== Mus musculus Envoplakin (Evpl) [Q9D952] ==

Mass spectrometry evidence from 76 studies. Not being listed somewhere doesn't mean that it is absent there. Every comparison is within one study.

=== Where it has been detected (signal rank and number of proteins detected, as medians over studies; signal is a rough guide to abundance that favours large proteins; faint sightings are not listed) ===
• alveolar type 2 cells	rank 88 of 3700 (1 study)
• cornea (Mus musculus with Homo sapiens)	rank 59 of 830 (1 study)
• cornea	rank 97 of 1000 (2 studies, 56 to 140)
• tendon	rank 150 of 2300 (1 study)
• saliva	rank 170 of 2700 (1 study)
• tear fluid	rank 160 of 1300 (2 studies, 130 to 180)
• small intestine	rank 360 of 5200 (1 study)
• back skin	rank 330 of 3600 (1 study)
• large intestine	rank 560 of 7300 (1 study)
• paw skin	rank 600 of 6900 (2 studies, 570 to 630)
• forepaw	rank 590 of 3500 (1 study)
• colon epithelial cells	rank 860 of 6800 (3 studies, 830 to 3100)
• colon epithelium (Mus musculus with Citrobacter rodentium)	rank 1000 of 6300 (1 study)
• skin	rank 780 of 2600 (4 studies, 270 to 950)
• gonadal adipose tissue	rank 1300 of 6400 (1 study)
• subcutaneous white adipose tissue	rank 1500 of 6100 (1 study)
• trachea	rank 700 of 1300 (1 study)
• stomach	rank 1700 of 7700 (3 studies, 200 to 3100)
• lung	rank 1600 of 5400 (20 studies, middle half 710 to 2400)
• cortical GFP-negative cells	rank 1400 of 3900 (2 studies, 820 to 2000)
• mIMCD3 cells	rank 2100 of 5400 (1 study)
• ovary	rank 2600 of 7900 (1 study)
• intestinal crypts	rank 2000 of 4100 (1 study)
• right atrium	rank 2300 of 5500 (1 study)
• visceral adipose tissue	rank 2600 of 6300 (2 studies, 2400 to 2800)
• gastric epithelial cells	rank 2200 of 4400 (1 study)
• diaphragm	rank 2600 of 6100 (1 study)
• kidney	rank 2800 of 6300 (6 studies, 1400 to 5500)
• mammary tumor cells	rank 1800 of 2700 (1 study)
• lung tumor	rank 2700 of 5500 (1 study)
• intestinal epithelial cells	rank 3300 of 7300 (1 study)
• brain	rank 3500 of 7400 (3 studies, 2700 to 5600)
• kidney medullary cells	rank 2700 of 4200 (1 study)
• left atrium	rank 3100 of 5500 (1 study)
• pancreatic cancer cells	rank 3600 of 7100 (1 study)
• pancreatic islets	rank 4000 of 8500 (2 studies, 3600 to 4400)
• intestine	rank 4000 of 8000 (1 study)
• pancreatic epithelial cells	rank 3300 of 5400 (1 study)
• pancreatic cancer organoids	rank 3500 of 5100 (1 study)
• MIN6 cells	rank 4500 of 8300 (1 study)
• microglia	rank 3900 of 6000 (1 study)
• bone marrow	rank 4400 of 6200 (1 study)

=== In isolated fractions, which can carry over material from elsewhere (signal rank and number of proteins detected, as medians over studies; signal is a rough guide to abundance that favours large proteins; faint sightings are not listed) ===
• urinary bladder, integral membranes	rank 280 of 1800 (1 study)
• lung, extracellular vesicles	rank 580 of 2600 (1 study)
• striatum, synaptosomes	rank 1000 of 7800 (1 study)
• lung, nuclear extract	rank 1000 of 7400 (1 study)

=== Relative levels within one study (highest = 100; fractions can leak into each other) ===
• kidney 100, liver 64, brain 34
• stomach 100, small intestine 65, large intestine 56, lung 43, down to bone marrow 6
• paw skin 100

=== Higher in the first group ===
• EpCAM+ colonic epithelial cells sorted from distal colon of C57BL/6 mice | C. rodentium-attached vs non-attached cells, wild-type infection at 6 dpi | 1.3-fold (n=3)
• duodenum of adult MCPT5WT x ST2f/f littermate control mice | Hpb infection (day 14) vs naive, in control mice | 12-fold (n=4)
• kidney of C57BL/6J mice | 4 weeks vs 1 week of age | 1.5-fold (n=10)
• kidney of adult male C57BL/6 mice | sepsis-associated acute kidney injury vs sepsis without kidney injury, both 24 h after LPS | 4.3-fold (n=6)
• liver of mice | high-fat diet vs normal chow diet | 1.6-fold (n=8)
• quiescent primary lung fibroblasts from mice, grown to confluence in culture | 32 °C vs 37 °C, both in 350 mOsm/l medium | 1.6-fold (n=2)

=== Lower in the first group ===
• mouse embryonic fibroblasts and early iPSC colonies during reprogramming with Yamanaka factors | CYLD-deficient vs wild-type, day 4 of reprogramming | quantified only in WT day 4 (n=3)
• right ventricle of mice | Pkp2 conditional knockout vs control | 1.3-fold (n=5)
• tears of adult female mice | corneal abrasion (18 h) vs basal, in Pax6+/+ mice | 2.3-fold (n=5)
• tears of adult female mice | corneal abrasion (18 h) vs basal, in Pax6+/- mutant mice | 1.7-fold (n=5)
• tears of adult male mice | corneal abrasion (18 h) vs basal, in Pax6+/+ mice | 1.8-fold (n=5)
• tears of adult male mice | corneal abrasion (18 h) vs basal, in Pax6+/- mutant mice | 1.6-fold (n=5)

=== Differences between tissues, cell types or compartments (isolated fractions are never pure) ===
• Mus musculus | kidney vs brain | 2.9-fold higher (n=2)
• Mus musculus nuclear extract | kidney vs liver, ZT10 | 2.6-fold lower (n=3)
• heart tissue of mice | left atrium vs left ventricle | 12-fold higher (n=3)
• Mus musculus | liver vs brain | 1.9-fold higher (n=2)
• Mus musculus nuclear extract | lung vs liver, ZT7 | 5.8-fold higher (n=3)
• Mus musculus nuclear extract | lung vs liver, ZT10 | 2.3-fold higher (n=3)

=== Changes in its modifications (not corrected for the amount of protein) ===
• S2026 phosphorylation (Q9D952): quiescent primary lung fibroblasts from mice, grown to confluence in culture | 32 °C vs 37 °C, both in 350 mOsm/l medium | 2.5-fold higher (n=2)
• S2026 phosphorylation (Q9D952): mouse NMuMG mammary epithelial cells stably expressing the indicated construct | full-length Fgfr2 overexpression vs GFP | 1.9-fold lower (n=4)
• S2026 phosphorylation (Q9D952): mouse NMuMG mammary epithelial cells stably expressing the indicated construct | Fgfr2 lacking exon 18 overexpression vs GFP | 4.7-fold lower (n=4)
• S2026 phosphorylation (Q9D952): mouse NMuMG mammary epithelial cells stably expressing the indicated construct | Fgfr2 lacking exon 18 vs full-length Fgfr2 | 2.4-fold lower (n=4)